Title: CHLRE_11g467578v5 (Ribosomal eL28/Mak16 domain-containing protein) in Chlamydomonas reinhardtii

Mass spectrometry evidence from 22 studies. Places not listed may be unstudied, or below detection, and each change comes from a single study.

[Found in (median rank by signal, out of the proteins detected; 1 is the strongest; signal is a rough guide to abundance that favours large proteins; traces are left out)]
cultured cells	#230 of 2600 (19 studies, middle half 160 to 500)

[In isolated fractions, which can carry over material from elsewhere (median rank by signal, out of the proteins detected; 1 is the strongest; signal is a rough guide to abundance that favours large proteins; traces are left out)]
culture medium	#97 of 450 (1 study)
cultured cells, thylakoids	#290 of 2200 (1 study)
cultured cells, membranes	#500 of 1800 (1 study)

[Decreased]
very low CO2 (24 h) vs high CO2, in wild type, in Chlamydomonas reinhardtii CC-4349 cells grown photoautotrophically: 1.9× (n=6)